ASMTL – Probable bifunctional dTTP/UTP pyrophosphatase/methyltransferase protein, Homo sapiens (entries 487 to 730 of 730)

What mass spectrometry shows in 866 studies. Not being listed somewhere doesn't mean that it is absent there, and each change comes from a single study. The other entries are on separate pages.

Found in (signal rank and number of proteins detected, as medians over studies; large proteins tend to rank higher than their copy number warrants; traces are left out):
* HCCLM3 cells [rank 3400 of 5800 (1 study)]
* adrenal gland [rank 3500 of 6300 (3 studies, 2200 to 4200)]
* THP-1 cells (Homo sapiens with Semliki Forest virus) [rank 3100 of 4900 (1 study)]
* Caco-2 cells (Homo sapiens with Severe acute respiratory syndrome coronavirus 2) [rank 3000 of 4500 (1 study)]
* KYSE-270 cells [rank 4000 of 8300 (1 study)]
* intestinal organoid monolayers (Homo sapiens with microbial community) [rank 3500 of 6300 (1 study)]
* pancreatic stroma [rank 3300 of 5300 (1 study)]
* OCI-AML5 cells [rank 3400 of 5900 (1 study)]
* SH-SY5Y cells [rank 3900 of 7500 (9 studies, middle half 3000 to 4600)]
* QBI-293 cells [rank 3800 of 7000 (1 study)]
* Huh7 cells (Homo sapiens with Severe acute respiratory syndrome coronavirus 2) [rank 2900 of 4200 (1 study)]
* luminal progenitor cells [rank 3500 of 5800 (1 study)]
* astrocytes (Homo sapiens with Human immunodeficiency virus 1 with Severe acute respiratory syndrome coronavirus 2) [rank 3400 of 5600 (1 study)]
* SW480 cells [rank 3900 of 7400 (6 studies, 1600 to 4100)]
* COR-L24 cells [rank 4200 of 8500 (1 study)]
* VL-17A cells [rank 3600 of 6100 (1 study)]
* bladder cancer cell lines [rank 3200 of 4900 (1 study)]
* Panc-1 cells [rank 4100 of 7800 (3 studies, 3400 to 4200)]
* organotypic epidermis [rank 3800 of 6700 (1 study)]
* AGS cells [rank 3800 of 6500 (2 studies, 3300 to 4200)]
* gingival fibroblasts (Homo sapiens with Human alphaherpesvirus 1) [rank 3400 of 5200 (1 study)]
* testis [rank 3600 of 5700 (1 study)]
* SCaBER cells [rank 3500 of 5400 (1 study)]
* TIG-3 cells [rank 3900 of 6700 (1 study)]
* CaOV3 cells [rank 3400 of 5000 (1 study)]
* transplanted colon organoids [rank 3200 of 4700 (1 study)]
* peripheral blood AML blasts [rank 3500 of 5500 (1 study)]
* skin organoid epidermis [rank 4000 of 7100 (1 study)]
* gastric cancer cell lines [rank 4100 of 7500 (1 study)]
* UM-UC-3 cells [rank 3500 of 5200 (1 study)]
* U251 cells [rank 3900 of 6500 (2 studies, 3200 to 4700)]
* PLB-985 cells [rank 3700 of 5900 (1 study)]
* HFFF2 cells (Homo sapiens with Human betaherpesvirus 5) [rank 4000 of 6800 (1 study)]
* naive T cells [rank 3600 of 5400 (1 study)]
* Mono-Mac-6 cells [rank 3800 of 6000 (1 study)]
* PL-21 cells [rank 3800 of 5700 (1 study)]
* HCT-15 cells [rank 3600 of 5400 (1 study)]
* cholangiocytes [rank 4300 of 7500 (1 study)]
* 1BR3-hTERT cells [rank 4300 of 7400 (1 study)]
* SK-MEL-2 cells [rank 4100 of 6600 (1 study)]
* T47D cells [rank 3800 of 5600 (3 studies, 2900 to 4200)]
* vertebra bone marrow [rank 3700 of 5400 (1 study)]
* NB1 cells [rank 4600 of 8300 (2 studies, 3700 to 5600)]
* IMR-90 cells [rank 4400 of 7500 (1 study)]
* MM6 cells [rank 4000 of 5900 (1 study)]
* Ewing sarcoma cells [rank 4400 of 7300 (1 study)]
* LM2 cells [rank 4500 of 7400 (1 study)]
* A549-hACE2 cells (Homo sapiens with Severe acute respiratory syndrome coronavirus 2) [rank 4300 of 6700 (1 study)]
* NCI-H292 cells [rank 4100 of 6000 (1 study)]
* DAOY cells [rank 4500 of 7000 (1 study)]
* A549-ACE2 cells (Homo sapiens with Severe acute respiratory syndrome coronavirus 2) [rank 4300 of 6300 (1 study)]
* A549-hACE2 cells [rank 4500 of 6700 (1 study)]
* KM12SM cells [rank 4500 of 6700 (1 study)]
* KM12C cells [rank 4500 of 6800 (1 study)]
* A549-ACE2 cells [rank 4400 of 6300 (1 study)]
* VCaP cells [rank 4700 of 7100 (1 study)]
* SK-MEL-28 cells [rank 5800 of 11000 (1 study)]
* K029A cells [rank 4500 of 6600 (1 study)]
* SK-N-BE(2) cells [rank 5100 of 7600 (1 study)]
* SNU-C5 cells (Homo sapiens with Escherichia coli) [rank 6200 of 9100 (1 study)]

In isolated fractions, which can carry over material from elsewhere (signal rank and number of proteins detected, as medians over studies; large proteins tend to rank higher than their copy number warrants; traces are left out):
* iPSC-derived cortical neurons, insoluble fraction [rank 210 of 3200 (1 study)]
* MEG-01 cells, secretome [rank 290 of 2300 (1 study)]
* MIA PaCa-2 cells, soluble fraction [rank 500 of 2000 (1 study)]
* fibroblasts, cytosol (Homo sapiens with Murine respirovirus) [rank 980 of 5900 (1 study)]
* seminal plasma, extracellular vesicles [rank 620 of 2200 (1 study)]
* MCF-7 cells, extracellular vesicles [rank 590 of 2000 (1 study)]
* MDS-L cells, nucleus [rank 650 of 2400 (1 study)]
* fibroblasts, cytosol [rank 1000 of 6100 (1 study)]
* P493-6 cells, membranes [rank 720 of 2700 (1 study)]
* induced pluripotent stem cells, mitochondria-enriched membranes [rank 850 of 3300 (1 study)]
* cerebral cortex, synaptoneurosomes [rank 1400 of 5400 (1 study)]
* kidney organoids, cellular fraction [rank 1200 of 4100 (1 study)]
* spinal cord, synaptoneurosomes [rank 1500 of 5500 (1 study)]
* foreskin fibroblasts, cytoplasm [rank 1500 of 5900 (1 study)]
* engineered vascular tissue, ECM-enriched extract (guanidine) [rank 2200 of 7800 (1 study)]
* engineered vascular tissue, soluble extract [rank 2300 of 8100 (1 study)]

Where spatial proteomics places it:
* cytosol [U2OS cells, HEK293 cells, SGBS preadipocytes, iNeurons, iPSC-CMs, CFBE41o- cells, A549 cells]
* mitochondrion [MRC-5 cells, fibroblasts, SGBS adipocytes]

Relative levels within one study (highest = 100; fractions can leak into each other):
* pleura cancer cell lines 100, soft tissue cancer cell lines 84, haematopoietic and lymphoid cancer cell lines 78, thyroid cancer cells 68, down to central nervous system cancer cell lines 25
* MCF7 cells 100, LCC2 cells 91, HCC1937 cells 66, BT-549 cells 63, down to HCC1187 cells 29
* MCF7 cells 100, CAL-51 cells 84, MDA-MB-157 cells 81, HCC1143 cells 51, down to T47D cells 32
* KG-1 cells 100, MV4-11 cells 75, SET-2 cells 69, RS4;11 cells 69, down to MM6 cells 7
* Kasumi-10 cells 100, CCRF-SB cells 72, COG-LL-394h cells 65, HPB-ALL cells 61, down to P30-OHKUBO cells 18
* COR-L24 cells 100, KYSE-270 cells 91, SU.86.86 cells 4, TT cells 4
* Jurkat cells 100, SK-N-AS cells 57, CAL-33 cells 54, HEK293T cells 50
* HCT116 cells 100, U2OS cells 51, RPE1 cells 43, HEK293T cells 33
* PLC/PRF/5 cells 100, SNU-387 cells 67, HepG2 cells 33, Huh7 cells 24, down to HuH-1 cells 3
* NCI-H2030 cells 100, NCI-H1975 cells 58, BLM cells 51, MCF7 cells 49, down to SK-MEL-2 cells 9
* MIA PaCa-2 cells 100, SW1990 cells 15, PANC-1 cells 7, AsPC-1 cells 4, down to HPAC cells 1
* MCF7 cells 100, RKO cells 68, GAMG cells 65, Jurkat cells 62, down to A549 cells 8
* NLF cells 100, SH-SY5Y cells 35
* NIH:OVCAR-3 cells 100, A2780 cells 84, OVSAHO cells 75, IGROV1 cells 68, down to CaOV3 cells 41
* fractions of neural stem cells: cytosol 100, whole 78, nucleus 21

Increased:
* human 1BR3-hTERT immortalized fibroblasts | 6 Gy irradiation (48 h) vs untreated, in PBRM1 knockout cells | 1.5x (n=2)
* human 22Rv1 prostate cancer cells | PeS-9 (4 µM, 48 h) vs DMSO vehicle | 2x (n=3)
* human 22Rv1 prostate cancer cells vs human RWPE-1 benign prostate epithelial cells | 22Rv1 prostate cancer cells vs benign RWPE-1 cells, both in MEM | 9.3x (n=3)
* human A549 cells | NS1 G184R vs NS1 G184 virus (dsRNA-binding mutant, F103/M106 background) | quantified only in dsRBD mutant FM G184R (n=6)
* human A549-ACE2 cells | DZNep vs vehicle, SARS-CoV infected | 2x (n=4)
* human acute myeloid leukaemia cells | TGS1 knockdown vs control shRNA | 1.9x (n=3)
* primary B cells isolated from human peripheral blood and cultured | EBV infection (4 days) vs uninfected | 1.4x (n=3)
* human BT-549 breast cancer cells vs human MCF-10A breast epithelial cells | BT-549 triple-negative breast cancer cells vs non-tumorigenic MCF-10A cells | 5.8x (n=9)
* human C3A hepatocellular carcinoma cells | 3D culture vs 2D culture | 1.6x (n=3)
* 10-week cortical organoids differentiated from human induced pluripotent stem cells vs human induced pluripotent stem cells (UCLiOO017-A-1 line) | cortical organoids (BrainPhys medium) vs undifferentiated iPSCs | 1.5x (n=3)
* human neocortex-derived neuroepithelial stem cell cultures | 60 days of differentiation vs undifferentiated stem cells | 1.9x (n=3)
* human neocortex-derived neuroepithelial stem cell cultures | 90 days of differentiation vs undifferentiated stem cells | 2.4x (n=3)
* human neocortex-derived neuroepithelial stem cell cultures | 120 days of differentiation vs undifferentiated stem cells | 2.1x (n=2)
* embryoid bodies differentiated from human hi12 iPSCs vs human hi12 induced pluripotent stem cells | embryoid bodies vs iPSCs | 1.6x (n=3)
* embryoid bodies differentiated from human H9 embryonic stem cells vs human H9 embryonic stem cells | embryoid body differentiation vs undifferentiated stem cells | 1.4x (n=3)
* patient-derived GNS166 glioma stem cells | 5 µM DDI199 (48 h) vs untreated | 9x (n=3)
* patient-derived GNS166 glioma stem cells cultured as adherent neural stem cell cultures | 5 µM FRB44 vs untreated | 4.4x (n=4)
* patient-derived GNS166 glioma stem cells cultured as adherent neural stem cell cultures | 5 µM FRB56 vs untreated | 4.7x (n=4)
* human HEK293 cells | COX6B1 knockout vs wild type | 1.7x (n=3)
* human HEK293T cells | DMAC1 knockout vs wild type | 2.7x (n=3)
* human HEK293T cells | NDUFA8 knockout vs wild type | 1.7x (n=3)
* human HEK293T cells | NDUFAF1 knockout vs wild type | 1.7x (n=3)
* human HEK293T cells | NDUFAF4 knockout vs wild type | 2.1x (n=3); this study has 3 more such comparisons
* human HL-60 acute myeloid leukemia cells | venetoclax-azacitidine resistant subline vs parental | 1.6x (n=4)
* human HL-60 clone 15 cells | sodium butyrate plus IL-5 (5 days) vs undifferentiated | 2.3x (n=4)
* human HT-1080 fibrosarcoma cells | miR-940 overexpression vs control pre-miR transfection | 1.9x (n=4)
* proliferative early-passage human IMR90 lung fibroblasts | serum starvation (0.01% FBS, 1 day) vs complete medium | 1.6x (n=3)
* H9 human embryonic stem cells differentiating into induced neurons by NGN2 induction | day 1 vs day 0 of neuronal differentiation | 2.2x (n=2)
* H9 human embryonic stem cells differentiating into induced neurons by NGN2 induction | day 2 vs day 0 of neuronal differentiation | 5.5x (n=2)
* H9 human embryonic stem cells differentiating into induced neurons by NGN2 induction | day 4 vs day 0 of neuronal differentiation | 2.8x (n=2)
* H9 human embryonic stem cells differentiating into induced neurons by NGN2 induction | day 6 vs day 0 of neuronal differentiation | 1.6x (n=2); this study has 4 more such comparisons
* human iPSC-derived NGN2-induced glial-free excitatory neurons (igNeurons) differentiated from iPSCs | 9 days of differentiation vs undifferentiated iPSCs | 2.9x (n=3)
* human iPSC-derived NGN2-induced glial-free excitatory neurons (igNeurons) differentiated from iPSCs | day 40 neurons vs undifferentiated iPSCs | 5.4x (n=3)
* human iPSC-derived cells carrying doxycycline-inducible NGN2, cultured feeder-free | day 7 of neuronal induction vs undifferentiated iPSCs | 3.5x (n=3)
* human iPSC-derived cells carrying doxycycline-inducible NGN2, cultured feeder-free | day 14 of neuronal induction vs undifferentiated iPSCs | 3.2x (n=3)
* human induced pluripotent stem cells 201B7 vs human dermal fibroblasts HDF1388 in culture | iPSC 201B7 vs parental dermal fibroblasts | 1.6x (n=3)
* human ChiPS4 induced pluripotent stem cells | ML792 (400 nM, 48 h) vs DMSO vehicle | 2.4x (n=4)
* human NGN3-inducible iPSC-derived neurons (NGN3m line) differentiated in culture | day 1 vs day 0 of doxycycline-induced NGN3 differentiation | 1.6x (n=3)
* human NGN3-inducible iPSC-derived neurons (NGN3m line) differentiated in culture | day 3 vs day 0 of doxycycline-induced NGN3 differentiation | 3.4x (n=3)
* human NGN3-inducible iPSC-derived neurons (NGN3m line) differentiated in culture | day 5 vs day 0 of doxycycline-induced NGN3 differentiation | 1.8x (n=3)
* human K029A melanoma cells | chronic BRAF-inhibitor resistant vs parental, both DMSO-treated | 1.6x (n=3)
* lysosomes isolated by Lyso-IP from human K562 CRISPRi cells (total lysosomal extract) | ATP6V1E1 knockdown vs non-targeting control | 1.4x (n=3)
* immortalized human KM155C25 skeletal muscle satellite cells | differentiation day 1 (24 h) vs proliferating myoblasts (day -1) | 1.3x (n=3)
* immortalized human KM155C25 skeletal muscle satellite cells | differentiation day 2 (48 h) vs proliferating myoblasts (day -1) | 1.4x (n=3)
* immortalized human KM155C25 skeletal muscle satellite cells | differentiation day 3 (72 h) vs proliferating myoblasts (day -1) | 1.7x (n=3)
* immortalized human KM155C25 skeletal muscle satellite cells | differentiation day 4 (96 h) vs proliferating myoblasts (day -1) | 2x (n=3)
* left ventricular myocardial tissue of human adults | aortic valve stenosis vs mitral valve regurgitation | 1.8x (n=17)
* human LNCaP prostate cancer cells vs human RWPE-1 benign prostate epithelial cells | LNCaP prostate cancer cells vs benign RWPE-1 cells, both in MEM | 7.1x (n=3)
* human LNCaP cells grown in charcoal-stripped serum medium | 10 nM R1881 vs ethanol vehicle | 1.6x (n=3)
* human LUHMES cells differentiated towards neurons in culture | day 15 of differentiation vs day 0, wild type | 10x (n=3)
* human MCF7 breast cancer cells | long-term estrogen-deprived (LTED) vs parental, both serum-starved and unstimulated | 1.6x (n=3)
* human MCF7 breast cancer cells | tamoxifen-resistant (TAMR) vs parental, both serum-starved and unstimulated | 1.9x (n=3)
* human MDA-MB-231 breast cancer cells | palbociclib (7 days) vs DMSO, in serum-containing medium | 1.4x (n=2)
* human MDA-MB-231 breast cancer cells | palbociclib (7 days) vs DMSO, serum-free medium for the last 24 h | 1.3x (n=3)
* human MDA-MB-231 breast cancer cells | WEHI-092 (6 h) vs DMSO | 1.8x (n=5)
* human NCI-H510 small cell lung cancer cells with doxycycline-inducible ONECUT2 | ONECUT2 induction with doxycycline vs uninduced | 2.1x (n=4)
* human PC3 prostate cancer cells vs human RWPE-1 benign prostate epithelial cells | PC3 prostate cancer cells vs benign RWPE-1 cells, both in MEM | 2.3x (n=3)
* neurons differentiated from human pluripotent stem cells | fragile X syndrome vs control | 1.6x (n=4)
* human ReNcell neural stem cells differentiated into neurons | day 8 vs day 0 of neuronal induction, 2D culture | 1.4x (n=2)
* human ReNcell neural stem cells differentiated into neurons | day 18 vs day 0 of neuronal induction, 2D culture | 1.7x (n=2)
* human ReNcell neural stem cells differentiated into neurons | day 8 vs day 0 of neuronal induction, 3D culture | 1.4x (n=2)
* human ReNcell neural stem cells differentiated into neurons | day 18 vs day 0 of neuronal induction, 3D culture | 1.5x (n=2)
* right ventricular myocardium of human hearts | HFrEF with right ventricular dysfunction vs non-failing donor hearts | 1.6x (n=10)
* human SH-SY5Y neuroblastoma cells | retinoic acid then retinoic acid plus TPA in 10% FBS for 6 days vs undifferentiated | 2x (n=3)
* human SH-SY5Y neuroblastoma cells | retinoic acid in 3% FBS for 6 days vs undifferentiated | 1.6x (n=3)
* human SH-SY5Y neuroblastoma cells | retinoic acid then retinoic acid plus TPA in 3% FBS for 6 days vs undifferentiated | 2.3x (n=3)
* human SW620 colorectal adenocarcinoma cells vs human SW480 colorectal adenocarcinoma cells | SW620 vs SW480 cells | 1.4x (n=3)
* undifferentiated human THP-1 monocytic cells | 20 nm ammonium gold nanoparticles (15 µg/mL, 24 h) vs untreated | 1.7x (n=3)
* human U251 glioblastoma cells under continuous temozolomide treatment | temozolomide for 3 days vs untreated | 1.7x (n=5)
* human U251 glioblastoma cells under continuous temozolomide treatment | temozolomide for 6 days vs untreated | 1.7x (n=5)
* human VCaP prostate cancer cells after 2 days in hormone-deprived medium | 1 nM R1881 for 14 h vs DMSO | 1.5x (n=3)
* human VCaP prostate cancer cells after 2 days in hormone-deprived medium | 1 nM R1881 for 28 h vs DMSO | 1.6x (n=3)
* human WERI-RB1 retinoblastoma cells | etoposide-resistant WERI-ETOR vs parental WERI-RB1 | 2x (n=5)

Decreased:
* human 22Rv1 prostate cancer cells | long-term zinc treatment vs untreated | 1.8x (n=3)
* primary human brain astrocytes cultured from healthy cortical tissue | HIV-1 and SARS-CoV-2 co-infection vs mock | 1.5x (n=3)
* colon mucosa from surgical resections of humans | inflamed Crohn's disease vs non-IBD control | 1.6x (n=8)
* adipocytes differentiated in culture from stromal vascular fraction cells of human subcutaneous adipose tissue | rosiglitazone vs solvent control | 1.5x (n=7)
* laser-microdissected epithelial cells from human fallopian tube lesions and high-grade serous carcinoma | invasive carcinoma vs FOXJ1-negative epithelium | 1.8x (n=6)
* frontal cortex tissue homogenates from human donors | cerebral amyloid angiopathy vs non-demented controls (Braak 0-3) | 1.8x (n=5)
* human GSC456 glioblastoma stem cells | YRDC knockdown vs control knockdown, both in high threonine medium | 1.5x (n=4)
* human HCC827 lung adenocarcinoma cells | gefitinib-resistant HCC827/GR vs parental HCC827 | 3.7x (n=3)
* human HCT116 colorectal cancer cells | BRG1 knockout after 8 months vs early time point | 1.8x (n=2)
* human FreeStyle 293-F (HEK293) suspension cells | AAV5 triple transfection (72 h) vs mock transfection | 1.5x (n=3)
* human HEK293T cells | chronic heat stress 39 °C for 1 day vs 37 °C, wild type | 2x (n=3)
* human HEK293T cells | chronic heat stress 39 °C for 4 days vs 37 °C, wild type | 1.7x (n=3)
* human HEK293T cells | chronic heat stress 39 °C for 4 days vs 37 °C, Hsp90α knockout | 2.4x (n=3)
* human HFF-1 foreskin fibroblasts | HCMV infection (72 h) vs mock, in wild-type cells | 1.6x (n=4)
* human HFF-1 foreskin fibroblasts | HCMV infection (72 h) vs mock, in ZAP knockout cells | 1.7x (n=4)
* human HT-1080 cells | PSTK knockout vs wild type | 1.8x (n=5)
* human HT-1080 cells | PSTK knockout vs wild type, both treated with BSO | 1.8x (n=5)
* laser-microdissected inner epidermis (excluding stratum corneum) of human skin biopsies | lesional vs non-lesional skin of psoriasis patients | 1.5x (n=8)
* laser-microdissected inner epidermis (excluding stratum corneum) of human skin biopsies | lesional psoriasis skin vs healthy control skin | 1.5x (n=8)
* human iPSC-derived cardiomyocytes | day 60 vs day 5 of maturation, wild type | 2.1x (n=3)
* human NGN3-inducible iPSC-derived neurons (NGN3m line) differentiated in culture | day 5 vs day 3 of doxycycline-induced NGN3 differentiation | 1.9x (n=3)
* human Ff-I01 iPSCs differentiated into hepatocyte-like cells in 2D culture | day 4 of differentiation vs day 0 iPSCs | 1.9x (n=2)
* human Ff-I01 iPSCs differentiated into hepatocyte-like cells in 2D culture | day 7 of differentiation vs day 0 iPSCs | 4x (n=3)
* human Ff-I01 iPSCs differentiated into hepatocyte-like cells in 2D culture | day 9 of differentiation vs day 0 iPSCs | 5.2x (n=3)
* human Ff-I01 iPSCs differentiated into hepatocyte-like cells in 2D culture | day 11 of differentiation vs day 0 iPSCs | 6.8x (n=3); this study has 3 more such comparisons
* human jejunal enteroids derived from adult stem cells | basal-out suspension culture vs Matrigel culture, both in differentiation medium for 6 days | 3.1x (n=4)
* human jejunal enteroids derived from adult stem cells | apical-out suspension culture vs Matrigel culture, both in differentiation medium for 6 days | 4.5x (n=4)
* human JMSU1 bladder cancer cells | erdafitinib-resistant vs parental | 1.6x (n=3)
* liver tissue from patients with hepatocellular carcinoma | hepatocellular carcinoma tumor vs adjacent non-tumor tissue | 2.3x (n=124)
* formalin-fixed paraffin-embedded liver tissue from patients with hepatocellular carcinoma | lymphocyte-rich hepatocellular carcinoma vs adjacent normal tissue | 1.6x (n=13)
* immune cell-depleted cell pellets (tumor, hepatocyte and stromal cells) from liver tissue of patients with hepatocellular carcinoma | hepatocellular carcinoma tumor vs adjacent non-tumorous liver | 2x (n=29)
* neural progenitor cells differentiated from human induced pluripotent stem cells vs human induced pluripotent stem cells | neural progenitor cells vs pluripotent stem cells | 3.1x (n=6)
* formalin-fixed paraffin-embedded pancreas tissue from people | pancreatic ductal adenocarcinoma vs normal | 1.6x (n=9)
* human PC-3 prostate cancer cells | long-term zinc treatment vs untreated | 2.8x (n=3)
* in vitro differentiated human SGBS adipocytes | rosiglitazone vs DMSO (8 days) | 1.7x (n=3)
* in vitro differentiated human SGBS adipocytes | 10 µM TBBPS vs DMSO (8 days) | 1.9x (n=4)
* in vitro differentiated human SGBS adipocytes | 10 µM TCBPS vs DMSO (8 days) | 1.7x (n=4)
* human SH-SY5Y neuroblastoma cells | heterozygous USP7 knockout vs wild type, undifferentiated | 1.6x (n=3)
* trophoblast organoids derived from human trophoblast stem cells | BAP1 overexpression vs control | 2.1x (n=3)

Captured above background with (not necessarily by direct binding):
* immunoprecipitates from human HCT116 cells | anti-HUWE1 pull-down vs IgG control, in HUWE1-WT cells | 3.1x (n=3)
* immunoprecipitates from parental human HCT116 cells | HUWE1 pull-down vs IgG control, parental cells | quantified only in Parental HUWE1 IP (n=3)
* immunoprecipitates from human HCT116 cells with the wild-type HUWE1 cysteine re-introduced at the endogenous locus | HUWE1 pull-down vs IgG control, HUWE1-WT cells | quantified only in WT HUWE1 IP (n=3)
* APEX2 proximity-labelling streptavidin pull-downs from human HEK293 Flp-In T-REx cells | APEX2-ULK1 vs APEX2 alone, both with FIP200 siRNA | 2.7x (n=3)
* streptavidin pull-downs of APEX2-labelled proteins from human HEK293 cells expressing APEX2-fused constructs | wild-type TTP-APEX2 pull-down vs GFP-APEX2 pull-down | 3.1x (n=3)
* streptavidin pull-downs of APEX2-biotinylated proteins from human HEK293T cells | lysosomal APEX2 (LAMP1) vs cytosolic APEX2 (NES) | 2.8x (n=3)
* streptavidin pull-downs of biotinylated proteins from human HMC-1.2 mast cell leukemia cells expressing IRE1β-TurboID vs streptavidin pull-downs of biotinylated proteins from human HMC-1.2 mast cell leukemia cells expressing V5-TurboID | IRE1β-TurboID vs V5-TurboID control, both with DMSO | 2.6x (n=3)
* RNA-binding protein pull-downs from human Jurkat T cells co-incubated with EVs from RBE cells | EV RNA-tagged pull-down vs control, 1 h co-incubation | 3.3x (n=3)
* RNA-binding protein pull-downs from human Jurkat T cells co-incubated with EVs from RBE cells | EV RNA-tagged pull-down vs control, 3 h co-incubation | 6.9x (n=3)
* APEX2 proximity-labelling streptavidin pull-downs from human U2OS Flp-In T-REx cells expressing mitochondria-anchored FRB-FIS1 | APEX2-ULK1 wild type vs APEX2 alone, both tethered to mitochondria | quantified only in ULK1 wild-type (n=3)

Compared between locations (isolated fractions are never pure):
* Homo sapiens culture medium | CAF secretome vs colorectal cancer cell secretome | 1.5x higher (n=9)
* Homo sapiens CD4+ T cells | nucleus vs cytosol, resting cells | 3.4x lower (n=3)
* Homo sapiens CD4+ T cells | membrane/organelle fraction vs cytosol, resting cells | 2.1x lower (n=3)
* laser-microdissected epithelial cells from human fallopian tube lesions and high-grade serous carcinoma | FOXJ1-positive vs FOXJ1-negative epithelium | 1.8x lower (n=25)
* Homo sapiens | immortalized HCMEC/D3 cells vs primary HBMVEC | 2.3x higher (n=3)
* Homo sapiens HEK293F cells | nuclear fraction vs cytoplasmic fraction | 4x lower (n=4)
* Homo sapiens | HepG2 cells vs PH5CH hepatocytes | 2.4x higher (n=3)
* Homo sapiens | HUVECs vs iPSCs | 2.8x lower (n=3)
* Homo sapiens iPSC-derived cortical neurons | neurites vs somata, wild-type ZNF804A | 1.9x higher (n=5)
* Homo sapiens | KURAMOCHI vs NIHOVCAR3 cells | 1.6x lower (n=6)
* sorted cells of the IDH1-mutant astrocytoma-derived line LGG275 after growth factor withdrawal | CD44-negative GLAST-negative oligodendrocyte-like cells vs CD44-positive GLAST-positive astrocyte-like cells | 2x lower (n=3)
* Homo sapiens | MCF-7 vs HEK293 cells | 6.2x higher (n=3)
* human neural stem cells | nucleus vs whole cell input | 3.7x lower (n=4)
* human neural stem cells | nucleus vs cytosol | 4.8x lower (n=4)
* Homo sapiens | stroma vs tumor epithelium | 1.6x higher (n=15)

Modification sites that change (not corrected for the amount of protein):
* K104 acetylation (O95671): human HAP1 cells | MS-275 (3 µM, 24 h) vs untreated | 1.4x higher (n=3)
* K149 ubiquitination (GlyGly on lysine) (O95671): human TMD8 B-cell lymphoma cells | CSK inhibitor (5 min) vs DMSO | 1.8x higher (n=2)
* K306 acetylation (O95671): human HAP1 cells | MS-275 (3 µM, 24 h) vs untreated | 1.4x higher (n=3)
* K537 acetylation (O95671): human HAP1 cells | MS-275 (3 µM, 24 h) vs untreated | 1.6x higher (n=3)
* K537 acetylation (O95671): human HAP1 cells | HDAC3 knockout with catalytically inactive HDAC3 vs wild type | 1.5x lower (n=3)
* S21 phosphorylation (O95671): human pluripotent stem cells differentiating into cerebral organoids | 4 days vs 0 min of differentiation | 1.3x higher (n=4)
* S21 phosphorylation (O95671): human pluripotent stem cells differentiating into cerebral organoids | 8 days vs 0 min of differentiation | 1.3x higher (n=4)
* S228 phosphorylation (O95671): washed blood platelets from healthy adult volunteers | CRP-XL (10 µg/ml, 5 min) vs resting | 1.6x lower (n=5)
* S228 phosphorylation (O95671): human MIA PaCa-2 pancreatic cancer cells | MRTX1257 (24 h) vs DMSO | 1.4x higher (n=4)
* S228 and/or S239 phosphorylation (O95671): differentiated human SGBS adipocytes at day 12 | 2 µM rosiglitazone vs solvent control | quantified only in solvent (n=4)
* S228 and/or S239 phosphorylation (O95671): differentiated human SGBS adipocytes at day 12 vs human SGBS preadipocytes | differentiated adipocytes (solvent) vs preadipocytes | 2.2x higher (n=4)
* S239 phosphorylation (O95671): human MCF7 breast cancer cells | tamoxifen-resistant (TAMR) vs parental, both serum-starved and unstimulated | 3x higher (n=3)
* S255 phosphorylation (O95671): human pluripotent stem cells differentiating into cerebral organoids | 4 days vs 0 min of differentiation | 1.4x higher (n=4)